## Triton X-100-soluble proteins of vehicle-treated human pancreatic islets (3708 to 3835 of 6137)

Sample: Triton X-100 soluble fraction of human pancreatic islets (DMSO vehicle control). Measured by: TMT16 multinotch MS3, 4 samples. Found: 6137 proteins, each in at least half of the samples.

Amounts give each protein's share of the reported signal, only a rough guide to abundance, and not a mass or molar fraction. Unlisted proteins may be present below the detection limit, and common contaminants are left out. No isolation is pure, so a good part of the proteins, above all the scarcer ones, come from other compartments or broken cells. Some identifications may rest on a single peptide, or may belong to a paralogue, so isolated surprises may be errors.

Gene	Protein id	Amount (ppm)	Known location
GAP43	P17677	21	cell membrane and cell projection
CNOT3	O75175	21	cytoplasm and nucleus
EXOSC4	Q9NPD3	21	cytoplasm and nucleus
CSTF3	Q12996	21	nucleus
CANT1	Q8WVQ1	21	endoplasmic reticulum and Golgi
RING1	Q06587	21	nucleus
SMU1	Q2TAY7	21	cytoplasm and nucleus
SRGAP2	O75044	21	cell membrane and cell projection
SSH3	Q8TE77	21	cytoplasm and cytoskeleton
FBLIM1	Q8WUP2	21	cell junction and focal adhesion
SYNE2	Q8WXH0	21	nucleus and sarcoplasmic reticulum membrane
APOD	P05090	21	secreted
PPP4R2	Q9NY27	21	cytoplasm and cytoskeleton
PDCL3	Q9H2J4	21	cytoplasm and perinuclear region
TAP1	Q03518	21	endoplasmic reticulum
ZFPL1	O95159	21	Golgi
EML3	Q32P44	21	cytoplasm and cytoskeleton
SMYD5	Q6GMV2	21	cytoplasm
SHISAL2B	A6NKW6	21	membrane
USP8	P40818	21	cytoplasm and nucleus
IGFBP3	P17936	21	secreted and nucleus
LYZ	P61626	21	secreted
IKBKG	Q9Y6K9	21	cytoplasm and nucleus
DIAPH2	O60879	21	cytoplasm and cytosol
COX8A	P10176	21	mitochondrion
STK11IP	Q8N1F8	21	cytoplasm
GBP1	P32455	21	cytoplasmic vesicle membrane and Golgi
PPIP5K1	Q6PFW1	21	cytoplasm and cytosol
NGLY1	Q96IV0	21	cytoplasm
C9orf78	Q9NZ63	21	nucleus and chromosome
RP2	O75695	21	cell membrane and cell projection
QPRT	Q15274	21	
CFTR	P13569	21	apical cell membrane and early endosome membrane
TMC4	Q7Z404	21	membrane
SLMAP	Q14BN4	21	cell membrane and sarcolemma
OSBPL9	Q96SU4	21	late endosome membrane and Golgi
LPIN1	Q14693	21	cytoplasm and cytosol
EMC10	Q5UCC4	21	endoplasmic reticulum and secreted
TAOK3	Q9H2K8	21	cytoplasm and cell membrane
RBM3	P98179	21	nucleus and cytoplasm
MAT1A	Q00266	21	
TP53I11	O14683	21	membrane
BCAS2	O75934	21	nucleus and nucleolus
PDPK1	O15530	21	cytoplasm and nucleus
BUD31	P41223	21	nucleus
PDE4DIP	Q5VU43	21	Golgi and cytoplasm
ABCB6	Q9NP58	21	cell membrane and mitochondrion
SERPINB2	P05120	21	cytoplasm and secreted
DMAC2L	Q99766	21	mitochondrion
TMUB1	Q9BVT8	21	membrane and postsynaptic cell membrane
SOD3	P08294	21	secreted and extracellular space
SNX4	O95219	21	early endosome membrane
HECTD3	Q5T447	21	cytoplasm and perinuclear region
UBE2L6	O14933	21	
SCRN3	Q0VDG4	21	
NDUFAF4	Q9P032	21	mitochondrion and membrane
NOP58	Q9Y2X3	21	nucleus and nucleolus
CRBN	Q96SW2	21	cytoplasm and nucleus
NUMB	P49757	21	cell membrane and endosome membrane
CD2BP2	O95400	21	cytoplasm and nucleus
JMJD6	Q6NYC1	21	nucleus and nucleoplasm
DDB2	Q92466	21	nucleus and chromosome
PLGRKT	Q9HBL7	21	cell membrane
SLC35F6	Q8N357	21	mitochondrion and lysosome
FMR1	Q06787	21	cytoplasm and cytoplasmic ribonucleoprotein granule
PPP1R14B	Q96C90	21	cytoplasm
NUP98	P52948	21	nucleus and nuclear pore complex
ABCF2	Q9UG63	21	
ISYNA1	Q9NPH2	21	cytoplasm
COMMD2	Q86X83	21	cytoplasm
AKR7A3	O95154	21	cytoplasm
WIPF2	Q8TF74	20	cytoplasm and cytoskeleton
NELFCD	Q8IXH7	20	nucleus
TUBGCP3	Q96CW5	20	cytoplasm and cytoskeleton
STK10	O94804	20	cell membrane
ECSIT	Q9BQ95	20	cytoplasm and nucleus
CORO1A	P31146	20	cytoplasm and cytoskeleton
PPP1R10	Q96QC0	20	nucleus and chromosome
MAN2C1	Q9NTJ4	20	cytoplasm
AAMP	Q13685	20	cell membrane and cytoplasm
SLC25A25	Q6KCM7	20	mitochondrion
CAMSAP3	Q9P1Y5	20	cytoplasm and cytoskeleton
TMEM115	Q12893	20	Golgi
OXSM	Q9NWU1	20	mitochondrion
MLIP	Q5VWP3	20	nucleus and pml body
UPRT	Q96BW1	20	cytoplasm and nucleus
ZFYVE19	Q96K21	20	cytoplasm and cytoskeleton
AASS	Q9UDR5	20	mitochondrion
TRAPPC5	Q8IUR0	20	Golgi and endoplasmic reticulum
ECHDC2	Q86YB7	20	mitochondrion
ATXN3	P54252	20	nucleus and lysosome
FAM120B	Q96EK7	20	nucleus
EARS2	Q5JPH6	20	mitochondrion
KRAS	P01116	20	cell membrane and endomembrane system
BORCS5	Q969J3	20	lysosome
ABCB8	Q9NUT2	20	mitochondrion
NDUFAF7	Q7L592	20	mitochondrion
OCC1	Q8TAD7	20	
INF2	Q27J81	20	cytoplasm and perinuclear region
MAGED1	Q9Y5V3	20	cytoplasm and cell membrane
PIK3C3	Q8NEB9	20	midbody and late endosome
OTUD4	Q01804	20	cytoplasm and nucleus
PGGT1B	P53609	20	
CDKN2C	P42773	20	
POLB	P06746	20	nucleus and cytoplasm
ELP3	Q9H9T3	20	cytoplasm and nucleus
CBR4	Q8N4T8	20	mitochondrion
UPP1	Q16831	20	
MFN1	Q8IWA4	20	mitochondrion and cytoplasm
CSNK1D	P48730	20	cytoplasm and nucleus
AGTRAP	Q6RW13	20	endoplasmic reticulum and Golgi
MYBBP1A	Q9BQG0	20	cytoplasm and nucleus
PIP4P1	Q86T03	20	late endosome membrane and lysosome
MX1	P20591	20	cytoplasm and endoplasmic reticulum
MCAM	P43121	20	membrane
TFF3	Q07654	20	secreted and extracellular space
NKIRAS1	Q9NYS0	20	cytoplasm
SF3B4	Q15427	20	nucleus
LAMB3	Q13751	20	secreted and extracellular space
RBBP7	Q16576	20	nucleus
FAM98C	Q17RN3	20	
VPS26C	O14972	20	endosome
ITPK1	Q13572	20	
USP12	O75317	20	nucleus and cytoplasm
SEC14L2	O76054	20	cytoplasm and nucleus
GRIA2	P42262	20	cell membrane and postsynaptic cell membrane
ABCA2	Q9BZC7	20	endosome membrane and lysosome
ACP6	Q9NPH0	20	mitochondrion